## SM 40:4;O2

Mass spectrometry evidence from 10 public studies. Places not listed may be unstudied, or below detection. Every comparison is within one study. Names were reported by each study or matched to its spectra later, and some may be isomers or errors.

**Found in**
- blood plasma (Mus musculus) | 2 studies
- blood plasma (Homo sapiens) | 1 study
- blood serum (Homo sapiens) | 1 study
- HT-1080 cells (Homo sapiens) | 1 study
- white adipose tissue (Homo sapiens) | 1 study
- kidney (Mus musculus) | 1 study
- heart ventricle (Mus musculus) | 1 study
- bone marrow-derived macrophages (Mus musculus) | 1 study
- blood serum (Rattus norvegicus) | 1 study

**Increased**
- hippuric acid pre-treatment vs none, both stimulated with LPS plus IFNγ [bone marrow-derived macrophages from mice]: 2.1× (n=4)
- alpha-eleostearic acid (50 uM, 24 h) vs vehicle, in TIFM [mouse pancreatic ductal adenocarcinoma mPDAC1 cells cultured in tumor interstitial fluid medium (TIFM)]: quantified only in TIFM a-ESA (n=3)
- alpha-eleostearic acid (50 uM, 24 h) vs vehicle, in TIFM plus arginine [mouse pancreatic ductal adenocarcinoma mPDAC1 cells cultured in TIFM supplemented with arginine (1.149 mM)]: quantified only in TIFM+Arg a-ESA (n=3)

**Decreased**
- alkylglycerol diet vs standard chow, in non-transgenic mice [blood plasma of 26-week-old female mice]: 1.8× (n=11)
- LPS plus IFNγ vs untreated [bone marrow-derived macrophages from mice]: 5× (n=4)